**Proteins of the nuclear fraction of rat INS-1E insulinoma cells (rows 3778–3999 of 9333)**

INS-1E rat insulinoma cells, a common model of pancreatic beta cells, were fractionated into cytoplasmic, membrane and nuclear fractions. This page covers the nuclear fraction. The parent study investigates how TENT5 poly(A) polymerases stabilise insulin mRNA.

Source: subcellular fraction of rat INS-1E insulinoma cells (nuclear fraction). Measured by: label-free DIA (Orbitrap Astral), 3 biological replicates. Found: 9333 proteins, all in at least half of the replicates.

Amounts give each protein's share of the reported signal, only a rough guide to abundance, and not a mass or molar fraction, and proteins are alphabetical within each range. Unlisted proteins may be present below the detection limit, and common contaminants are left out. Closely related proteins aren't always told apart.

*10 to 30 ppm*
symbol	accession	protein name
Acsl6	P33124	Long-chain-fatty-acid--CoA ligase 6
Actl6b	P86173	Actin-like protein 6B
Aebp2	A0A8I5ZWB4	AE binding protein 2
Aftph	A0A8I5ZX25	Aftiphilin
Anapc2	F7EWF8	Anaphase-promoting complex subunit 2
Anapc5	A1L1K3	Anaphase-promoting complex subunit 5
Arhgap12	D3ZDI5	Rho GTPase-activating protein 12
Arhgef12	A0A0G2K860	Rho guanine nucleotide exchange factor 12
Atf6	G3V909	Cyclic AMP-dependent transcription factor ATF-6 alpha
Atg7	Q641Y5	Ubiquitin-like modifier-activating enzyme ATG7
Atrn	Q99J86	Attractin
Bag4	A0ABZ3NN99	BAG cochaperone 4
Bag6	Q6MG49	Large proline-rich protein BAG6
Bbs1	A0A8I5ZVJ8	Bardet-Biedl syndrome 1
Bbx	A0A8I6ADK4	BBX high mobility group box domain containing
Bccip	D3ZB65	BRCA2 and CDKN1A interacting protein
Bcl2l13	A0A8I6ABQ2	Bcl2-like 13
Bet1	Q62896	BET1 homolog
C17h5orf24	M0R469	Similar to human chromosome 5 open reading frame 24
C1galt1	Q9JJ05	Glycoprotein-N-acetylgalactosamine 3-beta-galactosyltransferase 1
Casc3	A0A8I6AAV4	Protein CASC3
Ccnh	Q9R1A0	Cyclin-H
Cep135	A0A8I6AQK7	Centrosomal protein 135
Cep43	Q4V7C1	Centrosomal protein 43
Cilp2	D3ZE05	Cartilage intermediate layer protein 2
Cisd2	A0ABK0LB68	CDGSH iron-sulfur domain-containing protein 2
Clip4	A0ABK0M3V3	CAP-GLY domain containing linker protein family, member 4
Clk2	A0A8J8YHW4	dual-specificity kinase
Clk4	A0A8I5ZNT1	dual-specificity kinase
Clpp	M0RAD5	ATP-dependent Clp protease proteolytic subunit
Clptm1l	D4A416	Lipid scramblase CLPTM1L
Cntn3	Q62682	Contactin-3
Commd2	D3ZLN7	COMM domain containing 2
Coro7	O35828	Coronin-7
Cr1l	Q63135	Complement component receptor 1-like protein
Creld2	Q4G063	Protein disulfide isomerase Creld2
Cul3	B5DF89	Cullin-3
Cxadrl1	G3V9H2	Coxsackie virus and adenovirus receptor-like 1
Dcp2	A0A096MK19	Decapping mRNA 2
Depdc5	D4A362	GATOR1 complex protein DEPDC5
Diaph1	F1M775	Protein diaphanous homolog 1
Dr1	Q5XI68	Protein Dr1
Eci2	Q5XIC0	Enoyl-CoA delta isomerase 2
Eif1ax	A0A8I6GJ49	Eukaryotic translation initiation factor 4C
Eif2ak3	Q9Z1Z1	Eukaryotic translation initiation factor 2-alpha kinase 3
Elapor2	A0A8I6AGD6	Endosome-lysosome associated apoptosis and autophagy regulator family member 2
Enpp1	Q924C3	Ectonucleotide pyrophosphatase/phosphodiesterase family member 1
Entr1	A0A8I6AUN1	Endosome-associated-trafficking regulator 1
Epb41l4a	A0ABK0LZZ8	Erythrocyte membrane protein band 4.1 like 4A
Fam193b	A0A8I6A731	Family with sequence similarity 193, member B
Fam3a	A0A0G2JYZ3	FAM3 metabolism regulating signaling molecule A
Fanca	A0A8I6AGX8	FA complementation group A
Fbrsl1	D3Z858	Fibrosin-like 1
Fbxl17	A0ABK0KYW3	F-box and leucine-rich repeat protein 17
Fdft1	Q02769	Squalene synthase
Gdf11	Q9Z217	Growth/differentiation factor 11
Get1	Q6P6S5	Guided entry of tail-anchored proteins factor 1
Gnb5	P62882	Guanine nucleotide-binding protein subunit beta-5
Gorasp2	F6T071	Golgi reassembly stacking protein 2
Gpr158	A0A0A0MY13	G protein-coupled receptor 158
Gspt1	Q6AYD5	G1 to S phase transition 1
Gtf2b	A0A8I6AXE6	Transcription initiation factor IIB
Higd2a	B2GV65	HIG1 hypoxia inducible domain family, member 2A
Hmgxb4	A0ABK0LC40	HMG-box containing 4
Hmmr	A0A0G2JXY1	Hyaluronan-mediated motility receptor
Hnf4a	P22449	Hepatocyte nuclear factor 4-alpha
Hsdl2	Q4V8F9	Hydroxysteroid dehydrogenase-like protein 2
Hsph1	Q66HA8	Heat shock protein 105 kDa
Iars2	A0A0G2K261	Isoleucine--tRNA ligase, mitochondrial
Ift74	Q5XIR2	Intraflagellar transport 74
Inpp5e	Q9WVR1	Phosphatidylinositol polyphosphate 5-phosphatase type IV
Isg20l1	A0A8I6ALQ1	Interferon stimulated exonuclease gene 20 like 1
Kat14	D3ZSX8	Cysteine-rich protein 2-binding protein
Kcnq2	F1M6X3	Potassium voltage-gated channel subfamily Q member 2
Kiaa0930	A0A8L2QM38	KIAA0930 homolog
Kif26a	D3ZUT0	Kinesin family member 26A
Kmt2d	A0A0G2JVD6	Histone-lysine N-methyltransferase 2D
Kpna5	Q56R16	Importin subunit alpha-6
Lamtor5	D3ZF11	Ragulator complex protein LAMTOR5
Lancl1	Q9QX69	Glutathione S-transferase LANCL1
LOC103690393	A0A8I5ZWT4	Zinc finger protein 431-like
LOC120102351	A0ABK0M3Z6	RING1 and YY1 binding protein
Lrrcc1	E9PTY0	Leucine-rich repeat and coiled-coil domain-containing protein 1
Lyrm4	D3ZYM7	LYR motif containing 4
Macrod1	A0A8I6AN55	Mono-ADP ribosylhydrolase 1
Mapk3	P21708	Mitogen-activated protein kinase 3
Mars1	A0A8I5ZKR4	Methionine--tRNA ligase, cytoplasmic
Mavs	Q66HG9	Mitochondrial antiviral-signaling protein
Mbip	F1LRS1	MAP3K12 binding inhibitory protein 1
Mcur1	A0ABK0M9Y2	Mitochondrial calcium uniporter regulator 1
Mdc1	A0A8I6AKS9	Mediator of DNA damage checkpoint protein 1
Med6	A0A8I6GLU7	Mediator of RNA polymerase II transcription subunit 6
Mical3	A0A8I5Y064	F-actin monooxygenase
Misp3	A0ABK0L4X9	MISP family member 3
Mlxipl	A0A8I6ADP9	MLX interacting protein-like
Mrpl18	A0A8I5Y0J7	Large ribosomal subunit protein uL18m
Mrpl58	A0A8I6GEF9	Large ribosomal subunit protein mL62
Mrps6	F1M6D0	Small ribosomal subunit protein bS6m
Msl1	D3ZBD0	Male-specific lethal 1 homolog
Naxe	B0BNM1	NAD(P)H-hydrate epimerase
Ndel1	Q78PB6	Nuclear distribution protein nudE-like 1
Ndufaf7	A0ABK0L4F1	Protein arginine methyltransferase NDUFAF7
Nemf	A0A8I6A2E1	Ribosome quality control complex subunit NEMF
Neo1	A0A8I5Y1H5	Neogenin
Neurl1	A0A8I5ZN22	E3 ubiquitin-protein ligase NEURL1
Neurl1b	C9DQJ9	E3 ubiquitin-protein ligase NEURL1B
Neurod1	Q64289	Neurogenic differentiation factor 1
Nfatc1	D3ZE20	Nuclear factor of activated T-cells 1
Nfxl1	A0ABK0M432	Nuclear transcription factor, X-box binding-like 1
Ngef	Q5BKC9	Ephexin-1
Ngfr	P07174	Tumor necrosis factor receptor superfamily member 16
Nherf2	A0A8I5ZPM4	Na(+)/H(+) exchange regulatory cofactor NHE-RF
Nipsnap3a	A0A8I5ZTD2	Nipsnap homolog 3A (C. elegans)
Nos1ap	O54960	Carboxyl-terminal PDZ ligand of neuronal nitric oxide synthase protein
Nr2c1	Q8VIJ4	Nuclear receptor subfamily 2 group C member 1
Nrp1	Q9QWJ9	Neuropilin-1
Nt5c3a	A0A8I6AHB0	5'-nucleotidase
Nt5e	P21588	5'-nucleotidase
Odr4	A0A8I6AVP7	Protein odr-4 homolog
Ola1	A0JPJ7	Obg-like ATPase 1
Osbp	D4A9D8	Oxysterol-binding protein
Paics	P51583	Bifunctional phosphoribosylaminoimidazole carboxylase/phosphoribosylaminoimidazole succinocarboxamide synthetase
Paxip1	A0ABK0LRR2	PAX-interacting protein 1
Pbld	Q68G31	Phenazine biosynthesis-like domain-containing protein
Pdcd6ip	Q9QZA2	Programmed cell death 6-interacting protein
Pdk1	Q5FVT5	Protein-serine/threonine kinase
Pfkl	P30835	ATP-dependent 6-phosphofructokinase, liver type
Pfkp	P47860	ATP-dependent 6-phosphofructokinase, platelet type
Phf23	A0A8I5ZRG2	PHD finger protein 23
Phldb3	A0A0G2KB72	Pleckstrin homology-like domain, family B, member 3
Pign	A0ABK0LII5	GPI ethanolamine phosphate transferase 1
Pimreg	A0ABK0L7N6	PICALM interacting mitotic regulator like 1
Plekho1	Q5BJM5	Pleckstrin homology domain-containing family O member 1
Plpp6	Q66H88	Polyisoprenoid diphosphate/phosphate phosphohydrolase PLPP6
Prpsap1	G3V7B5	Phosphoribosyl pyrophosphate synthetase-associated protein 1
Psma2	P17220	Proteasome subunit alpha type-2
Psma3	P18422	Proteasome subunit alpha type-3
Psme4	A0A0G2K9R9	Proteasome activator complex subunit 4
Ptgfrn	Q62786	Prostaglandin F2 receptor negative regulator
Reps2	A0A8I6AED1	RALBP1 associated Eps domain containing 2
Rev1	D3ZRU9	DNA repair protein REV1
Rev3l	F1M8G6	DNA polymerase zeta catalytic subunit
Rlc-a	P13832	Myosin regulatory light chain RLC-A
Rmdn1	Q4G069	Regulator of microtubule dynamics protein 1
Rnf112	O70418	RING finger protein 112
Rps6ka4	D3ZSB7	Ribosomal protein S6 kinase
RragB	Q63487	Ras-related GTP-binding protein B
Sacs	A0A8I6ATI0	Sacsin molecular chaperone
Sap30l	D3ZJK3	Histone deacetylase complex subunit SAP30L
Scamp3	A0A8I6GC12	Secretory carrier-associated membrane protein
Scamp5	Q9JKE3	Secretory carrier-associated membrane protein 5
Scarf2	D3ZBQ5	Scavenger receptor class F, member 2
Sco2	A0A8I5ZWG1	Thymidine phosphorylase
Sec23a	A0A0G2JZM2	Protein transport protein SEC23
Selenoh	A0A0G2K8K5	Selenoprotein H
Sfmbt1	Q9JMD2	Scm-like with four MBT domains protein 1
Shfl	A0A8I6AM91	Shiftless antiviral inhibitor of ribosomal frameshifting
Slc11a2	O54902	Natural resistance-associated macrophage protein 2
Slc25a33	A0ABK0L4Z1	Solute carrier family 25 member 33
Slc25a46	Q5EB62	Mitochondrial outer membrane protein SLC25A46
Slc35f6	Q5RKH7	Solute carrier family 35 member F6
Slc4a1ap	A0A8I6A1K0	Solute carrier family 4 member 1 adaptor protein
Slc6a8	P28570	Sodium- and chloride-dependent creatine transporter 1
Slc9a6	D3ZJ86	Sodium/hydrogen exchanger 6
Smg6	D4A589	Telomerase-binding protein EST1A
Sowahb	A0ABK0LBQ6	Sosondowah ankyrin repeat domain family member B
Spen	A0ABK0LDP2	Spen family transcriptional repressor
Strip1	G3V8E2	Striatin-interacting protein 1
Stx6	Q63635	Syntaxin-6
Sufu	A0A8I6A606	Suppressor of fused homolog
Sv2a	Q02563	Synaptic vesicle glycoprotein 2A
Syngr1	Q62876	Synaptogyrin-1
Syt13	A0A0G2JSJ4	Synaptotagmin 13
Tanc2	A0A0G2K9J0	Tetratricopeptide repeat, ankyrin repeat and coiled-coil containing 2
Tapbp	A0ABK0LGP5	TAP binding protein
Tbc1d23	D4AAH9	TBC1 domain family member 23
Timeless	A0A0G2JY47	Timeless circadian regulator
Tjp3	D3Z8G7	Tight junction protein 3
Tln2	D3ZA84	Talin 2
Tmco3	A0ABK0LT19	Transmembrane and coiled-coil domains 3
Tmem14c	B0BNJ9	Transmembrane protein 14C
Tmem223	D4AC93	Transmembrane protein 223
Traf4	B1WC90	TNF receptor-associated factor
Trio	F1M0Z1	Triple functional domain protein
Tspan3	A0ABK0M680	Tetraspanin-3
Txndc15	Q5BJT4	Thioredoxin domain-containing protein 15
Ube2n	Q9EQX9	Ubiquitin-conjugating enzyme E2 N
Uhmk1	Q63285	Serine/threonine-protein kinase Kist
Utp4	Q5I0C9	U3 small nucleolar RNA-associated protein 4 homolog
Vac14	Q80W92	Protein VAC14 homolog
Vangl1	A0A8I6AF48	Vang-like protein
Vezt	Q5XI52	Vezatin
Vps16	A6HQ90	Vacuolar protein sorting-associated protein 16 homolog
Vta1	A0A096MKH2	Vesicle trafficking 1
Wbp2	A0A8I6A940	WW domain binding protein 2
Wdhd1	D3ZN63	WD repeat and HMG-box DNA-binding protein 1
Wfikkn1	A0A8L2UMW2	WAP, follistatin/kazal, immunoglobulin, kunitz and netrin domain containing 1
Wipi1	A0A8I5ZTL1	WD repeat domain phosphoinositide-interacting protein 1
Xpr1	G3V602	Solute carrier family 53 member 1
Xrcc6	E9PT85	X-ray repair cross complementing 6
Ybey	D4A815	Endoribonuclease YbeY
Yif1a	A0A0G2K050	Protein YIF1
Zbtb2	D4ABS0	Zinc finger and BTB domain containing 2
Zbtb21	A0A8I5ZPL5	Zinc finger and BTB domain containing 21
Zc3h13	E9PSN4	Zinc finger CCCH type containing 13
Zfc3h1	A0A8I6A504	Zinc finger, C3H1-type containing
Zfp26	A0A0G2K2I4	Zinc finger protein 26
Zfp263	A0ABK0LW08	Zinc finger protein 263
Zfp281	A0ABK0M8Q5	Zinc finger protein 281
Zfp354c	G3V609	Zinc finger protein 354C
Zfp385a	B2RYC6	Zinc finger protein 385A
Zfp397	A0ABK0M9Y3	Zinc finger protein 397
Zfp507	D3ZYC1	Zinc finger protein 507
Zfp629	A0A8I6AQ11	Zinc finger protein 629
Zfp74	M0RDY1	Zinc finger protein 569
Zfp748-ps3	A0A8I6AQN8	Zinc finger protein 950 like 16
Zfp777	F1LV17	Zinc finger protein 777
Zfp874b	F1LVW4	Zinc finger protein 58
Zfpl	A0A0G2JZA5	Zinc finger protein like
Zmat1	A0ABK0KYD7	Zinc finger, matrin-type 1
Znf48	A0ABK0LDS8	Zinc finger protein 48
Znfx1	A0A096MJF4	Zinc finger, NFX1-type containing 1